# LAMB1 – Laminin subunit beta 1 in Macaca mulatta

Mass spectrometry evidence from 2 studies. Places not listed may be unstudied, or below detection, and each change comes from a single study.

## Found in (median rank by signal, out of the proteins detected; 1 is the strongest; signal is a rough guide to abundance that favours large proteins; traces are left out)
cerebrospinal fluid  no. 240 of 750 (1 study)

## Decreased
gestation day 110 vs day 85 [albumin-depleted amniotic fluid from pregnant rhesus macaques]: 5.2× (n=7)
gestation day 135 vs day 85 [albumin-depleted amniotic fluid from pregnant rhesus macaques]: 5.3× (n=7)